Title: Rhotekin-2 (Rtkn2) in Mus musculus

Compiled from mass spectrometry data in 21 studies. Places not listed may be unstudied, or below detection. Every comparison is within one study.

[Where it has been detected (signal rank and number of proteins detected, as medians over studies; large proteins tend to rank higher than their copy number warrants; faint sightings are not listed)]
* lung  rank 2900 of 6600 (11 studies, middle half 2300 to 3800)
* mini-oocytes  rank 3800 of 6000 (1 study)
* spinal cord stem cell cultures  rank 5200 of 7700 (1 study)

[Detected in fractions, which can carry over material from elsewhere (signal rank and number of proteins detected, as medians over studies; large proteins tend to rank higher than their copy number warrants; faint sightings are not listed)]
* liver, nuclear extract  rank 1900 of 6500 (1 study)
* kidney, nuclear extract  rank 2100 of 7200 (1 study)

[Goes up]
* 72 h of epiblast-like cell induction vs untreated [mouse embryonic stem cells (E14TG2a) differentiated towards epiblast-like cells]: 1.6-fold (n=4)

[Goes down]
* bleomycin vs saline, in Vcan heterozygous mice [lung tissue of mice]: 3-fold (n=3)
* bleomycin (21 days) vs PBS, in wild type [lung of adult C57BL/6J mice]: 1.3-fold (n=3)
* early diplotene vs late pachytene spermatocytes [sorted male germ cells from mouse testis]: quantified only in Late pachytene (n=3)

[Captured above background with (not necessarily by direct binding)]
* BIN1 isoform 1-TurboID vs cytosolic TurboID proximity labeling [streptavidin pull-downs of TurboID-biotinylated proteins from mouse N2a neuroblastoma cells stably expressing TurboID, labelled with 50 µM biotin for 30 min]: 3.2-fold (n=3)

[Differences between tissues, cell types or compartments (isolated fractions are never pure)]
* kidney vs liver, ZT10 [Mus musculus nuclear extract]: 2-fold higher (n=3)
* lung vs liver, ZT10 [Mus musculus nuclear extract]: 2.5-fold lower (n=3)

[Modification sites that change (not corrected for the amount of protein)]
* S406 phosphorylation (Q14B46): HBSS starvation (1 h) vs fed DMEM, in ULK1-re-expressing cells [ULK1/ULK2 double knockout mouse embryonic fibroblasts]: 1.9-fold lower (n=5)
* S564 phosphorylation (Q14B46): 4OHT induction of cRAF-ErT2 (2 h) vs non-induced, both with DMSO [Erk1-knockout, Erk2-null mouse embryonic stem cells expressing analogue-sensitive Erk2 Q103A and inducible cRAF-ErT2]: 3-fold higher (n=3)
* S564 phosphorylation (Q14B46): 1-NM-PP1 vs DMSO pretreatment, both with 4OHT induction [Erk1-knockout, Erk2-null mouse embryonic stem cells expressing analogue-sensitive Erk2 Q103A and inducible cRAF-ErT2]: 2.2-fold lower (n=3)